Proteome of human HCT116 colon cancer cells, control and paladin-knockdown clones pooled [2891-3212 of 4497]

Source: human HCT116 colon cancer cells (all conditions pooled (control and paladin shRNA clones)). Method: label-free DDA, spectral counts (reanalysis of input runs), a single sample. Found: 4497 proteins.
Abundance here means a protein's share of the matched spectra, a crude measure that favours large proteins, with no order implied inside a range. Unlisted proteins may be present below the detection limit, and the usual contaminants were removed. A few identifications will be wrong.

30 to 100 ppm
ABCB10 (ATP-binding cassette sub-family B member 10, mitochondrial); ABCB7 (Iron-sulfur clusters transporter ABCB7, mitochondrial); ABRACL (Costars family protein ABRACL); ACADS (Short-chain specific acyl-CoA dehydrogenase, mitochondrial); AGAP3 (Arf-GAP with GTPase, ANK repeat and PH domain-containing protein 3); AKT1S1 (Proline-rich AKT1 substrate 1); ALKBH5 (RNA demethylase ALKBH5); AP1S3 (AP-1 complex subunit sigma-3); AP3S1 (AP-3 complex subunit sigma-1); APOBEC3B (DNA dC->dU-editing enzyme APOBEC-3B); ARFGAP2 (ADP-ribosylation factor GTPase-activating protein 2); ARHGAP17 (Rho GTPase-activating protein 17); ARHGAP29 (Rho GTPase-activating protein 29); ARHGEF16 (Rho guanine nucleotide exchange factor 16).
ARID2 (AT-rich interactive domain-containing protein 2); ARIH2 (E3 ubiquitin-protein ligase ARIH2); ARK2N (Protein ARK2N); ARMCX3 (Armadillo repeat-containing X-linked protein 3); ARRB1 (Beta-arrestin-1); ASF1B (Histone chaperone ASF1B); ATP1B1 (Sodium/potassium-transporting ATPase subunit beta-1); ATP5MK (ATP synthase F(0) complex subunit k, mitochondrial); ATP6AP1 (V-type proton ATPase subunit S1); AVEN (Cell death regulator Aven); AZI1 (5-azacytidine-induced protein 1); B2M (Beta-2-microglobulin form pI 5.3); BDH1 (D-beta-hydroxybutyrate dehydrogenase, mitochondrial); BNIP1 (Vesicle transport protein SEC20).
BPHL (Serine hydrolase BPHL); BRI3BP (BRI3-binding protein); BRK1 (Protein BRICK1); C11orf68 (UPF0696 protein C11orf68); C8orf82 (UPF0598 protein C8orf82); CAMK1 (Calcium/calmodulin-dependent protein kinase type 1); CAMK2G (Calcium/calmodulin-dependent protein kinase (CaM kinase) II gamma, isoform CRA_n); CBL (E3 ubiquitin-protein ligase CBL); CCDC22 (Coiled-coil domain-containing protein 22); CCDC25 (Coiled-coil domain-containing protein 25); CCS (Copper chaperone for superoxide dismutase); CDC16 (Cell division cycle protein 16 homolog); CDIPT (CDP-diacylglycerol--inositol 3-phosphatidyltransferase); CDK5RAP1 (Mitochondrial tRNA methylthiotransferase CDK5RAP1).
CDS2 (Phosphatidate cytidylyltransferase 2); CEP43 (Centrosomal protein 43); CFAP298 (Cilia- and flagella-associated protein 298); CFDP1 (Craniofacial development protein 1); CHAC2 (Glutathione-specific gamma-glutamylcyclotransferase 2); CHAF1A (Chromatin assembly factor 1 subunit A); CHLSN (Protein cholesin); CHMP1A (Charged multivesicular body protein 1a); CIP2A (Protein CIP2A); CLU (Clusterin); CMTR1 (Cap-specific mRNA (nucleoside-2'-O-)-methyltransferase 1); CNOT10 (CCR4-NOT transcription complex subunit 10); CNOT7 (CCR4-NOT transcription complex subunit 7); COA3 (Cytochrome c oxidase assembly factor 3 homolog, mitochondrial).
COA4 (Cytochrome c oxidase assembly factor 4 homolog, mitochondrial); COQ6 (Ubiquinone biosynthesis monooxygenase COQ6, mitochondrial); CORO7 (Coronin-7); COX7A2L (Cytochrome c oxidase subunit 7A-related protein, mitochondrial); CPVL (Probable serine carboxypeptidase CPVL); CRELD2 (Protein disulfide isomerase CRELD2); CRIP2 (Cysteine-rich protein 2); CRTAP (Cartilage-associated protein); DCTD (Deoxycytidylate deaminase); DDX50 (ATP-dependent RNA helicase DDX50); DDX51 (ATP-dependent RNA helicase DDX51); DEGS1 (Sphingolipid delta(4)-desaturase DES1); DHX32 (Putative pre-mRNA-splicing factor ATP-dependent RNA helicase DHX32); DHX33 (ATP-dependent RNA helicase DHX33).
DNAJB12 (DnaJ (Hsp40) homolog, subfamily B, member 12, isoform CRA_c); DNAJC10 (DnaJ homolog subfamily C member 10); DPH2 (2-(3-amino-3-carboxypropyl)histidine synthase subunit 2); DPY19L1 (Protein C-mannosyl-transferase DPY19L1); DR1 (Protein Dr1); DTD1 (D-aminoacyl-tRNA deacylase 1); DUSP3 (Dual specificity protein phosphatase 3); ECSIT (Evolutionarily conserved signaling intermediate in Toll pathway, mitochondrial); EMC8 (ER membrane protein complex subunit 8); ENDOD1 (Endonuclease domain-containing 1 protein); ENO3 (Beta-enolase); EPB41 (Protein 4.1); EPS8 (Epidermal growth factor receptor kinase substrate 8); ERAP1 (Endoplasmic reticulum aminopeptidase 1).
ERC1 (ELKS/Rab6-interacting/CAST family member 1); ERI3 (ERI1 exoribonuclease 3); ESRP1 (Epithelial splicing regulatory protein 1); EVPL (Envoplakin); EXOSC1 (Exosome complex component CSL4); FN3KRP (Ketosamine-3-kinase); FOCAD (Focadhesin); FXN (Frataxin, mitochondrial); GABARAPL2 (Gamma-aminobutyric acid receptor-associated protein-like 2); GALNT1 (Polypeptide N-acetylgalactosaminyltransferase 1 soluble form); GALNT2 (Polypeptide N-acetylgalactosaminyltransferase 2); GCSH (Glycine cleavage system H protein, mitochondrial); GDA (Guanine deaminase); GINS4 (DNA replication complex GINS protein SLD5).
GLA (Alpha-galactosidase A); GNA13 (Guanine nucleotide-binding protein subunit alpha-13); GNS (N-acetylglucosamine-6-sulfatase); GOLGA5 (Golgin subfamily A member 5); GRK2 (Beta-adrenergic receptor kinase 1); GSTZ1 (Maleylacetoacetate isomerase); GTF2H4 (General transcription factor IIH subunit 4); HDAC6 (Histone deacetylase 6); HIF1AN (Hypoxia-inducible factor 1-alpha inhibitor); HIKESHI (Protein Hikeshi); HOOK1 (Protein Hook homolog 1); HSF1 (Heat shock factor protein 1); HTRA2 (Serine protease HTRA2, mitochondrial); ICT1 (Peptidyl-tRNA hydrolase ICT1, mitochondrial).
IFIT5 (Interferon-induced protein with tetratricopeptide repeats 5); IFT27 (Intraflagellar transport protein 27 homolog); IGFBP2 (Insulin-like growth factor-binding protein 2); INF2 (Inverted formin-2); INTS14 (Integrator complex subunit 14); INTS2 (Integrator complex subunit 2); INTS4 (Integrator complex subunit 4); INTS7 (Integrator complex subunit 7); INTS9 (Integrator complex subunit 9); IVNS1ABP (Influenza virus NS1A-binding protein); KANK2 (KN motif and ankyrin repeat domain-containing protein 2); KDELR2 (ER lumen protein-retaining receptor 2); KDM2A (Lysine-specific demethylase 2A); KEAP1 (Kelch-like ECH-associated protein 1).
LAMP2 (Lysosome-associated membrane glycoprotein 2); LARP7 (La-related protein 7); LCLAT1 (Lysocardiolipin acyltransferase 1); LIMS1 (LIM and senescent cell antigen-like-containing domain protein 1); LNPEP (Leucyl-cystinyl aminopeptidase); LSM12 (Protein LSM12 homolog); LSM3 (U6 snRNA-associated Sm-like protein LSm3); LSM6 (U6 snRNA-associated Sm-like protein LSm6); LUZP1 (Leucine zipper protein 1); LYN (Tyrosine-protein kinase Lyn); MAD1L1 (Mitotic spindle assembly checkpoint protein MAD1); MAGT1 (Dolichyl-diphosphooligosaccharide--protein glycosyltransferase subunit MAGT1); MAIP1 (m-AAA protease-interacting protein 1, mitochondrial); MAN1B1 (Endoplasmic reticulum mannosyl-oligosaccharide 1,2-alpha-mannosidase).
MAN2A1 (Alpha-mannosidase 2); MAP3K7 (Mitogen-activated protein kinase kinase kinase 7); MAPK8 (Mitogen-activated protein kinase 8); MCCC1 (Methylcrotonoyl-CoA carboxylase subunit alpha, mitochondrial); MED15 (Mediator of RNA polymerase II transcription subunit 15); MED24 (Mediator of RNA polymerase II transcription subunit 24); MED27 (Mediator of RNA polymerase II transcription subunit 27); METTL1 (tRNA (guanine-N(7)-)-methyltransferase); METTL3 (N(6)-adenosine-methyltransferase catalytic subunit METTL3); MKLN1 (Muskelin); MMUT (Methylmalonyl-CoA mutase, mitochondrial); MNAT1 (CDK-activating kinase assembly factor MAT1); MORC2 (ATPase MORC2); MRI1 (Methylthioribose-1-phosphate isomerase).
MRPL20 (Large ribosomal subunit protein bL20m); MRPL24 (Large ribosomal subunit protein uL24m); MRPL41 (Large ribosomal subunit protein mL41); MRPL51 (Large ribosomal subunit protein mL51); MRPL52 (Large ribosomal subunit protein mL52); MRPL53 (Large ribosomal subunit protein mL53); MRPS10 (Small ribosomal subunit protein uS10m); MRPS26 (Small ribosomal subunit protein mS26); MRPS28 (Small ribosomal subunit protein bS1m); MSI1 (RNA-binding protein Musashi homolog 1); MST4 (Serine/threonine-protein kinase MST4); MTIF2 (Translation initiation factor IF-2, mitochondrial); MYO9B (Unconventional myosin-IXb); NADK2 (NAD kinase 2, mitochondrial).
NAPG (Gamma-soluble NSF attachment protein); NARS2 (Asparaginyl-tRNA synthetase); NCBP2 (Nuclear cap-binding protein subunit 2); NCS1 (Neuronal calcium sensor 1); NDRG2 (Protein NDRG2); NDUFA4 (Cytochrome c oxidase subunit NDUFA4); NDUFB1 (NADH dehydrogenase [ubiquinone] 1 beta subcomplex subunit 1); NDUFB8 (NADH dehydrogenase [ubiquinone] 1 beta subcomplex subunit 8, mitochondrial); NFYA (Nuclear transcription factor Y subunit alpha); NIPSNAP3A (Protein NipSnap homolog 3A); NMNAT1 (Nicotinamide/nicotinic acid mononucleotide adenylyltransferase 1); NOL7 (U3 small nucleolar RNA-associated protein NOL7); NOP53 (Ribosome biogenesis protein NOP53); NPC2 (Epididymal secretory protein E1).
NQO2 (Ribosyldihydronicotinamide dehydrogenase [quinone]); NSD2 (Histone-lysine N-methyltransferase NSD2); NSMCE3 (Non-structural maintenance of chromosomes element 3 homolog); NT5C3A (Cytosolic 5'-nucleotidase 3A); OXA1L (Mitochondrial inner membrane protein OXA1L); PAM (Peptidyl-glycine alpha-amidating monooxygenase); PANX1 (Pannexin-1); PAWR (PRKC apoptosis WT1 regulator protein); PDF (Peptide deformylase, mitochondrial); PDHX (Pyruvate dehydrogenase protein X component, mitochondrial); PEF1 (Peflin); PEX19 (Peroxisomal biogenesis factor 19); PEX5 (Peroxisomal targeting signal 1 receptor); PHIP (PH-interacting protein).
PI4K2A (Phosphatidylinositol 4-kinase type 2-alpha); PIGK (GPI-anchor transamidase); PIGU (Phosphatidylinositol glycan anchor biosynthesis class U protein); PIH1D1 (PIH1 domain-containing protein 1); PIN4 (Peptidyl-prolyl cis-trans isomerase NIMA-interacting 4); PNPLA6 (Patatin-like phospholipase domain-containing protein 6); POLR2D (DNA-directed RNA polymerase II subunit RPB4); POLR2L (DNA-directed RNA polymerases I, II, and III subunit RPABC5); POM121C (Nuclear envelope pore membrane protein POM 121C); POMK (Protein O-mannose kinase); PPHLN1 (Periphilin-1); PPIF (Peptidyl-prolyl cis-trans isomerase F, mitochondrial); PPM1B (Protein phosphatase 1B); PPP2R5D (Serine/threonine-protein phosphatase 2A 56 kDa regulatory subunit delta isoform).
PPP3R1 (Calcineurin subunit B type 1); PQBP1 (Polyglutamine-binding protein 1); PRKACB (cAMP-dependent protein kinase catalytic subunit beta); PRKCDBP (Protein kinase C delta-binding protein); PSMG3 (Proteasome assembly chaperone 3); PUM2 (Pumilio homolog 2); RAB11B (Ras-related protein Rab-11B); RAB3B (Ras-related protein Rab-3B); RAB9A (Ras-related protein Rab-9A); RABGGTB (Geranylgeranyl transferase type-2 subunit beta); RALA (Ras-related protein Ral-A); RBBP9 (Serine hydrolase RBBP9); RBM34 (RNA-binding protein 34); RBM5 (RNA-binding protein 5).
RBM6 (RNA-binding protein 6); RBM7 (RNA binding motif protein 7, isoform CRA_c); RBPJ (Recombining binding protein suppressor of hairless); RCC1L (RCC1-like G exchanging factor-like protein); RDH13 (Retinol dehydrogenase 13); RDH14 (Retinol dehydrogenase 14); RFX1 (MHC class II regulatory factor RFX1); RHEB (GTP-binding protein Rheb); RHOT1 (Mitochondrial Rho GTPase); RIMOC1 (RAB7A-interacting MON1-CCZ1 complex subunit 1); RNF2 (E3 ubiquitin-protein ligase RING2); RPL29 (Large ribosomal subunit protein eL29); RPRD2 (Regulation of nuclear pre-mRNA domain-containing protein 2); RPS19BP1 (Active regulator of SIRT1).
RRP15 (RRP15-like protein); RRP36 (Ribosomal RNA processing protein 36 homolog); S100A14 (Protein S100-A14); SAR1B (Small COPII coat GTPase SAR1B); SCAF11 (Protein SCAF11); SCAF4 (SR-related and CTD-associated factor 4); SCAMP2 (Secretory carrier-associated membrane protein 2); SCARB1 (SCARB1 protein); SEPTIN8 (Septin-8); SH3GLB1 (Endophilin-B1); SHC1 (SHC-transforming protein 1); SIAE (Sialate O-acetylesterase); SIGMAR1 (Sigma non-opioid intracellular receptor 1); SIRT1 (NAD-dependent protein deacetylase sirtuin-1).
SLC12A7 (Solute carrier family 12 member 7); SLC5A6 (Sodium-dependent multivitamin transporter); SLU7 (Pre-mRNA-splicing factor SLU7); SMARCAD1 (SWI/SNF-related matrix-associated actin-dependent regulator of chromatin subfamily A containing DEAD/H box 1); SMG8 (Nonsense-mediated mRNA decay factor SMG8); SMYD5 (Protein-lysine N-trimethyltransferase SMYD5); SNAPIN (SNARE-associated protein Snapin); SNRPC (U1 small nuclear ribonucleoprotein C); SP1 (Transcription factor Sp1); SPAG7 (Sperm-associated antigen 7); SPIN1 (Spindlin-1); SPINT2 (Kunitz-type protease inhibitor 2); SRPK2 (SRSF protein kinase 2); SRXN1 (Sulfiredoxin-1).
SSU72 (RNA polymerase II subunit A C-terminal domain phosphatase SSU72); STAM (Signal transducing adapter molecule 1); STAMBP (STAM-binding protein); STK39 (STE20/SPS1-related proline-alanine-rich protein kinase); STRN4 (Striatin-4); STX4 (Syntaxin-4); STXBP3 (Syntaxin-binding protein 3); SUCLA2 (Succinyl-CoA ligase); SUMO2 (Small ubiquitin-related modifier 2); TAX1BP3 (Tax1-binding protein 3); TBC1D24 (TBC1 domain family member 24); TBC1D5 (TBC1 domain family member 5); TENT4B (Terminal nucleotidyltransferase 4B); TFB2M (Dimethyladenosine transferase 2, mitochondrial).
THOC5 (THO complex subunit 5); TIGAR (Fructose-2,6-bisphosphatase TIGAR); TIMM8A (Mitochondrial import inner membrane translocase subunit Tim8 A); TM9SF1 (Transmembrane 9 superfamily member 1); TMED1 (Transmembrane emp24 domain-containing protein 1); TMEM109 (Voltage-gated monoatomic cation channel TMEM109); TMEM205 (Transmembrane protein 205); TMX2 (Thioredoxin-related transmembrane protein 2); TOM1 (Target of Myb1 membrane trafficking protein); TOMM6 (Mitochondrial import receptor subunit TOM6 homolog); TOMM7 (Mitochondrial import receptor subunit TOM7 homolog); TP53I3 (Quinone oxidoreductase PIG3); TPM1 (Tropomyosin alpha-1 chain); TPMT (Thiopurine S-methyltransferase).
TRAPPC3 (Trafficking protein particle complex subunit 3); TRMT2A (tRNA (uracil-5-)-methyltransferase homolog A); TRMT6 (tRNA (adenine(58)-N(1))-methyltransferase non-catalytic subunit TRM6); TSSC4 (Protein TSSC4); TST (Thiosulfate sulfurtransferase); TSTD1 (Thiosulfate:glutathione sulfurtransferase); TTC19 (Tetratricopeptide repeat protein 19, mitochondrial); TXNRD2 (Thioredoxin reductase 2, mitochondrial); UBAC2 (Ubiquitin-associated domain-containing protein 2); UBE2A (Ubiquitin-conjugating enzyme E2 A); UFSP2 (Ufm1-specific protease 2); UNG (Uracil-DNA glycosylase); UQCR10 (Cytochrome b-c1 complex subunit 9); UQCRQ (Cytochrome b-c1 complex subunit 8).
USP24 (Ubiquitin carboxyl-terminal hydrolase); VAMP2 (Vesicle-associated membrane protein 2); VPS18 (Vacuolar protein sorting-associated protein 18 homolog); VPS51 (Vacuolar protein sorting-associated protein 51 homolog); WAC (WW domain-containing adapter protein with coiled-coil); WDFY1 (WD repeat and FYVE domain-containing protein 1); WDR44 (WD repeat-containing protein 44); WDR70 (WD repeat-containing protein 70); WFS1 (Wolframin); YTHDC1 (YTH domain-containing protein 1); ZC3H7B (Zinc finger CCCH domain-containing protein 7B); ZNF185 (Zinc finger protein 185); ZNG1C (Zinc-regulated GTPase metalloprotein activator 1C); ZNRD2 (Protein ZNRD2).